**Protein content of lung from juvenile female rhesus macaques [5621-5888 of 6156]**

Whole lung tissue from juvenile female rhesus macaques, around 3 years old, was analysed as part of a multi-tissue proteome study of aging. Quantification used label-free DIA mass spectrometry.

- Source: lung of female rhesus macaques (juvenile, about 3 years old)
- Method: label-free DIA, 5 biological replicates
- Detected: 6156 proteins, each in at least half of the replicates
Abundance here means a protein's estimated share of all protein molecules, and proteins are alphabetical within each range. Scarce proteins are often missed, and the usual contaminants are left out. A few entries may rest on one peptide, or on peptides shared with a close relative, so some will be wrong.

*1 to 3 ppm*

| Gene or accession | Name |
| --- | --- |
| A0A0H4LJI9 | Immunglobulin light chain variable region |
| A0A1D5Q150 |  |
| A0A1D5Q176 |  |
| A0A1D5Q3J7 |  |
| A0A1D5Q477 |  |
| A0A1D5Q5Y3 |  |
| A0A1D5Q7F3 |  |
| A0A1D5Q7F5 |  |
| A0A1D5Q8X5 |  |
| A0A1D5QD88 |  |
| A0A1D5QEP7 |  |
| A0A1D5QH53 |  |
| A0A1D5QIE3 |  |
| A0A1D5QKU6 |  |
| A0A1D5QKV1 |  |
| A0A1D5QLL9 |  |
| A0A1D5QLY1 |  |
| A0A1D5QM85 |  |
| A0A1D5QMU0 |  |
| A0A1D5QNI7 |  |
| A0A1D5QP12 |  |
| A0A1D5QPK5 |  |
| A0A1D5QPQ1 |  |
| A0A1D5QT81 |  |
| A0A1D5QWC7 |  |
| A0A1D5QY58 |  |
| A0A1D5QZ30 |  |
| A0A1D5QZX3 |  |
| A0A1D5R561 |  |
| A0A1D5R5S9 |  |
| A0A1D5R645 |  |
| A0A1D5R749 |  |
| A0A1D5R788 |  |
| A0A1D5R8A6 |  |
| A0A1D5RBM1 |  |
| A0A1D5RE69 | NADH dehydrogenase [ubiquinone] 1 beta subcomplex subunit 8, mitochondrial |
| A0A1D5RF47 |  |
| A0A1D5RFM4 |  |
| A0A1D5RFZ9 |  |
| A0A1D5RHY2 |  |
| A0A1D5RL41 |  |
| A4LAA9 | 2-5A-dependent ribonuclease |
| ABCB8 | Mitochondrial potassium channel ATP-binding subunit |
| ACAP1 | Arf-GAP with coiled-coil, ANK repeat and PH domain-containing protein |
| ACOX2 | Acyl-coenzyme A oxidase |
| ACOX3 | Acyl-coenzyme A oxidase |
| ADNP | Activity-dependent neuroprotector homeobox protein |
| ADSSL1 | Adenylosuccinate synthetase isozyme 1 |
| AGAP3 | ArfGAP with GTPase domain, ankyrin repeat and PH domain 3 |
| ANAPC1 | Anaphase-promoting complex subunit 1 |
| ANAPC2 | Anaphase-promoting complex subunit 2 |
| ANKRD27 | Ankyrin repeat domain-containing protein 27 |
| APOBEC3G | DNA dC->dU-editing enzyme APOBEC-3G |
| ARHGAP24 | Rho GTPase-activating protein 24 |
| ARHGEF37 | Rho guanine nucleotide exchange factor 37 |
| ATP2B2 | Calcium-transporting ATPase |
| ATRX | Transcriptional regulator ATRX |
| BMP2K | non-specific serine/threonine protein kinase |
| BTAF1 | B-TFIID TATA-box binding protein associated factor 1 |
| C2CD2L | C2 domain-containing protein 2-like |
| C2H3orf52 | Chromosome 2 C3orf52 homolog |
| C8H8orf82 | Chromosome 8 C8orf82 homolog |
| CAMLG | Guided entry of tail-anchored proteins factor |
| CAMSAP2 | Calmodulin regulated spectrin associated protein family member 2 |
| CAMSAP3 | Calmodulin-regulated spectrin-associated protein 3 isoform 2 |
| CAP2 | Adenylyl cyclase-associated protein |
| CARD6 | Caspase recruitment domain family member 6 |
| CD5L | CD5 molecule like |
| CDK4 | Cyclin-dependent kinase 4 |
| CDK5 | Cyclin-dependent kinase 5 |
| CIAO3 | Cytosolic iron-sulfur assembly component 3 |
| CMIP | C-Maf-inducing protein |
| CYB5R4 | Cytochrome b5 reductase 4 |
| CYP2S1 | Cytochrome P450 |
| DCUN1D5 | DCN1-like protein |
| DYNLRB2 | Dynein light chain roadblock-type 2 |
| EARS2 | Nondiscriminating glutamyl-tRNA synthetase EARS2, mitochondrial |
| EGK_00907 | Interferon-induced protein 44 |
| EGK_01828 | Sushi domain-containing protein |
| EGK_03896 | Interleukin-1 receptor-associated kinase 3 |
| EGK_04088 | Inhibitor of nuclear factor kappa-B kinase-interacting protein |
| EGK_04320 | Cyclin-dependent kinase 2-associated protein 1 |
| EGK_04479 | Interferon-induced helicase C domain-containing protein 1 |
| EGK_06107 | Integrator complex subunit 5 |
| EGK_06710 | PHD-type domain-containing protein |
| EGK_07971 | protein-lysine 6-oxidase |
| EGK_08226 | RING-type E3 ubiquitin transferase |
| EGK_08634 | Phenylethanolamine N-methyltransferase |
| EGK_08755 | Cytochrome c oxidase assembly factor 3 |
| EGK_11079 | Isochorismatase-like domain-containing protein |
| EGK_11446 | Myotubularin-related protein 14 |
| EGK_11803 | GRIP domain-containing protein |
| EGK_11829 | Chordin |
| EGK_12113 | VWFA domain-containing protein |
| EGK_12345 | Telomere length regulation protein TEL2 homolog |
| EGK_12984 | Conserved oligomeric Golgi complex subunit 4 |
| EGK_14658 | E3 ubiquitin-protein ligase PPP1R11 |
| EGK_16235 | Kynurenine/alpha-aminoadipate aminotransferase, mitochondrial |
| EGK_18578 | tRNA (adenine(58)-N(1))-methyltransferase catalytic subunit TRMT61A |
| EGK_19959 | Lysyl oxidase homolog 4 |
| EGK_21107 | FAM50A/XAP5 C-terminal domain-containing protein |
| ENTPD2 | Ectonucleoside triphosphate diphosphohydrolase 2 |
| EXOC3L1 | Exocyst complex component 3-like protein |
| F5 | Coagulation factor V |
| F5A875 | High affinity immunoglobulin gamma Fc receptor I |
| F6U181 |  |
| F6UW16 |  |
| F6VPB9 |  |
| F6WTR8 |  |
| F6YPE2 |  |
| F6ZNA3 |  |
| F7A818 |  |
| F7AA05 |  |
| F7B194 |  |
| F7CFR6 |  |
| F7D5B3 |  |
| F7DGV0 |  |
| F7DTM2 |  |
| F7GRE8 |  |
| F7GTV9 |  |
| F7H3Z3 |  |
| F7HLC7 |  |
| F7HP24 |  |
| F7HS50 |  |
| FAIM | Fas apoptotic inhibitory molecule 1 |
| FAM118A | Family with sequence similarity 118 member A |
| FOLR2 | Folate receptor beta |
| GABARAPL1 | GABA type A receptor associated protein like 1 |
| GALC | Galactocerebrosidase |
| GCC2 | GRIP and coiled-coil domain containing 2 |
| GOLGA5 | Golgin subfamily A member 5 |
| GTF2F2 | General transcription factor IIF subunit 2 |
| HABP4 | Intracellular hyaluronan-binding protein 4 |
| HACL1 | 2-hydroxyacyl-CoA lyase 1 |
| HEATR3 | HEAT repeat-containing protein 3 |
| HMBS | Porphobilinogen deaminase |
| HOOK1 | Hook microtubule tethering protein 1 |
| HVCN1 | Voltage-gated hydrogen channel 1 |
| HYCC1 | Hyccin PI4KA lipid kinase complex subunit 1 |
| IDUA | Alpha-L-iduronidase |
| IFT172 | Intraflagellar transport protein 172 homolog |
| IL18 | Interleukin-18 |
| INPP5F | Inositol polyphosphate-5-phosphatase F |
| INTS10 | Integrator complex subunit 10 |
| INTS7 | Integrator complex subunit 7 |
| ISG20 | Interferon stimulated exonuclease 20 |
| ITPRIP | Inositol 1,4,5-trisphosphate receptor-interacting protein |
| IVNS1ABP | Influenza virus NS1A binding protein |
| KALRN | Kalirin |
| KIF1B | plus-end-directed kinesin ATPase |
| KIFC3 | Kinesin-like protein |
| KLF13 | KLF transcription factor 13 |
| L2HGDH | L-2-hydroxyglutarate dehydrogenase, mitochondrial |
| LOC713027 | Alpha-amylase |
| LPGAT1 | Lysophosphatidylglycerol acyltransferase 1 |
| LRRC25 | Leucine rich repeat containing 25 |
| LRSAM1 | E3 ubiquitin-protein ligase LRSAM1 |
| MAMDC2 | MAM domain-containing protein 2 |
| MAN1A1 | alpha-1,2-Mannosidase |
| MAN1C1 | alpha-1,2-Mannosidase |
| MAP3K6 | mitogen-activated protein kinase kinase kinase |
| MAPK7 | Mitogen-activated protein kinase |
| MED11 | Mediator of RNA polymerase II transcription subunit 11 |
| MED29 | Mediator of RNA polymerase II transcription subunit 29 |
| METTL9 | Methyltransferase 9, His-X-His N1(pi)-histidine |
| MGAT1 | Alpha-1,3-mannosyl-glycoprotein 2-beta-N-acetylglucosaminyltransferase |
| MINDY2 | Ubiquitin carboxyl-terminal hydrolase |
| MMGT1 | Membrane magnesium transporter |
| MORC2 | MORC family CW-type zinc finger 2 |
| MPHOSPH8 | M-phase phosphoprotein 8 |
| MRPL1 | Large ribosomal subunit protein uL1m |
| MRPL14 | Large ribosomal subunit protein uL14m |
| MYCBP2 | E3 ubiquitin-protein ligase MYCBP2 |
| MYL6B | Myosin light chain 6B |
| NAA35 | N-alpha-acetyltransferase 35, NatC auxiliary subunit |
| NCAPD2 | Condensin complex subunit 1 |
| NCOR2 | Nuclear receptor corepressor 2 |
| NDNL2 | Melanoma-associated antigen G1 |
| NDUFAF4 | NADH dehydrogenase [ubiquinone] 1 alpha subcomplex assembly factor 4 |
| NDUFAF7 | Protein arginine methyltransferase NDUFAF7 |
| NFATC2 | Nuclear factor of activated T cells 2 |
| NHSL3 | NHS like 3 |
| NIPBL | Nipped-B protein |
| NOP16 | Nucleolar protein 16 |
| NOTCH3 | Neurogenic locus notch homolog protein 3 |
| NR2F2 | Nuclear receptor subfamily 2 group F member 2 |
| NRDC | Nardilysin convertase |
| NTNG2 | Netrin-G2 |
| NVL | Nuclear valosin-containing protein-like |
| PALM3 | Paralemmin 3 |
| PARN | Poly(A)-specific ribonuclease PARN |
| PARP2 | Poly [ADP-ribose] polymerase |
| PATL1 | Protein PAT1 homolog 1 |
| PCDH17 | Protocadherin-17 |
| PHF23 | PHD finger protein 23 |
| PHRF1 | PHD and RING finger domain-containing protein 1 |
| PIGK | GPI-anchor transamidase |
| PLAAT4 | Phospholipase A and acyltransferase 4 |
| PLCL1 | Phosphoinositide phospholipase C |
| PLVAP | Plasmalemma vesicle associated protein |
| PRR5L | Proline rich 5 like |
| PSMG3 | Proteasome assembly chaperone 3 |
| PTEN | Phosphatidylinositol 3,4,5-trisphosphate 3-phosphatase and dual-specificity protein phosphatase PTEN |
| PTGES3L | Alanyl-tRNA editing protein Aarsd1 |
| PTPRK | Receptor-type tyrosine-protein phosphatase kappa |
| PUM2 | Pumilio RNA binding family member 2 |
| PUM3 | Pumilio homolog 3 |
| RAB11FIP5 | Rab11 family-interacting protein 5 |
| RANGRF | Ran guanine nucleotide release factor |
| RAPGEF5 | Rap guanine nucleotide exchange factor 5 |
| RASL12 | Ras-like protein family member 12 |
| RASSF1 | Ras association domain-containing protein 1 |
| RBM28 | RNA-binding protein 28 |
| RCOR1 | REST corepressor 1 |
| REEP6 | Receptor expression-enhancing protein |
| RFC1 | Replication factor C subunit 1 |
| RGS19 | Regulator of G-protein signaling 19 |
| RIN1 | Ras and Rab interactor 1 |
| RNF149 | E3 ubiquitin-protein ligase RNF149 |
| ROBO1 | Roundabout guidance receptor 1 |
| RP9 | RP9 pre-mRNA splicing factor |
| RUNX3 | Runt-related transcription factor |
| SAP30BP | SAP30 binding protein |
| SAV1 | Protein salvador homolog 1 |
| SCAF1 | SR-related CTD associated factor 1 |
| SEC14L3 | SEC14 like lipid binding 3 |
| SEMA4A | Semaphorin-4A |
| SENP3 | SUMO specific peptidase 3 |
| SEPSECS | O-phosphoseryl-tRNA(Sec) selenium transferase |
| SERPINA7 | Alpha-1-antitrypsin |
| SETDB1 | SET domain bifurcated histone lysine methyltransferase 1 |
| SETMAR | Histone-lysine N-methyltransferase SETMAR |
| SFSWAP | Splicing factor SWAP |
| SFXN4 | Sideroflexin 4 |
| SIRT3 | Sirtuin 3 |
| SLC25A51 | Mitochondrial carrier triple repeat protein 1 |
| SLC35E1 | Solute carrier family 35 member E1 |
| SLC44A3 | Choline transporter-like protein |
| SLC9A9 | Sodium/hydrogen exchanger |
| SMUG1 | Single-strand selective monofunctional uracil DNA glycosylase |
| SMYD3 | [histone H3]-lysine(4) N-trimethyltransferase |
| SS18 | Protein SSXT isoform 1 |
| STX10 | Syntaxin 10 |
| STX18 | Syntaxin-18 |
| SYNPO2 | Synaptopodin-2 |
| SYNPO2L | Synaptopodin 2-like protein |
| TAF10 | Transcription initiation factor TFIID subunit 10 |
| TASOR | Transcription activation suppressor |
| TASP1 | Threonine aspartase 1 |
| TBC1D1 | TBC1 domain family member 1 |
| TBC1D22B | TBC1 domain family member 22B |
| TFEB | Transcription factor EB |
| THNSL1 | Threonine synthase-like 1 |
| TIMM17B | Translocase of inner mitochondrial membrane 17B |
| TOR3A | Torsin-3A |
| TXNL4A | Thioredoxin-like protein |
| UBE2O | (E3-independent) E2 ubiquitin-conjugating enzyme |
| UBR3 | E3 ubiquitin-protein ligase |
| USP13 | Ubiquitin carboxyl-terminal hydrolase |
| VARS2 | Valine--tRNA ligase, mitochondrial |
| VAV3 | Proto-oncogene vav |
| VSIG4 | V-set and immunoglobulin domain containing 4 |
| ZBTB7A | Zinc finger and BTB domain-containing protein 7A |
| ZC2HC1A | Zinc finger C2HC domain-containing protein 1A |
| ZNF384 | Zinc finger protein 384 |
| ZNF787 | Zinc finger protein 787 |
| ZNF800 | Zinc finger protein 800 |
| ZNFX1 | NFX1-type zinc finger-containing protein 1 |